**GSTU13, Glutathione S-transferase U13, Arabidopsis thaliana**

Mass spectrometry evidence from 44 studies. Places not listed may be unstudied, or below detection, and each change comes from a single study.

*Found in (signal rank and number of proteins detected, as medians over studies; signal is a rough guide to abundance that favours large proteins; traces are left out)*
- leaf trichomes — #130 of 940 (1 study)
- root — #650 of 4800 (7 studies, 230 to 3300)
- leaf epidermis (Arabidopsis thaliana with Fusarium graminearum) — #920 of 3600 (1 study)
- leaf epidermis — #1000 of 3700 (1 study)
- whole plant — #1200 of 4600 (5 studies, 930 to 2200)
- seedling — #1200 of 4500 (14 studies, middle half 860 to 1700)
- cultured cells — #1300 of 5100 (2 studies, 430 to 2100)
- rosette — #1100 of 3100 (4 studies, 620 to 2000)
- shoot — #1600 of 4400 (5 studies, 1500 to 2400)
- leaf — #1500 of 3000 (8 studies, middle half 1000 to 1600)
- seed — #2600 of 7800 (1 study)

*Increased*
- 8 h high light vs normal light, in leaves of 5-week-old Arabidopsis thaliana Col-0 plants: 2.1-fold (n=4)
- nitrogen starvation vs control with nitrogen, in Arabidopsis thaliana Col-0 plants: 1.7-fold (n=4)
- nitrogen starvation vs control with nitrogen, in atg5 knockout, in Arabidopsis thaliana plants: 2-fold (n=4)
- nitrogen starvation vs control with nitrogen, in atg7 knockout, in Arabidopsis thaliana plants: 1.9-fold (n=4)
- nitrogen starvation vs control with nitrogen, in atg8 nine-gene mutant, in Arabidopsis thaliana plants: 1.9-fold (n=4)

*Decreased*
- ciaf1-1 mutant vs wild type Col-0, in leaves of mature rosette of Arabidopsis thaliana: 1.4-fold (n=2)
- pNHP1 line vs wild type, in leaves of 28-day-old Arabidopsis thaliana plants: 1.5-fold (n=3)
- pNHP2 line vs wild type, in leaves of 28-day-old Arabidopsis thaliana plants: 1.6-fold (n=3)
- G. diazotrophicus PAL5 volatiles (21 days) vs no volatiles, in roots of Arabidopsis thaliana seedlings: 1.7-fold (n=3)
- var1-1 mutant vs wild type, under cold stress at 12 °C, in whole Arabidopsis thaliana plants: 2.8-fold (n=3)

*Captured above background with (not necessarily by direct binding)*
- SWI3D-YFP pull-down vs YFP-only control, in anti-GFP pull-downs from three-week-old Arabidopsis thaliana plants: quantified only in SWI3D bait (n=3)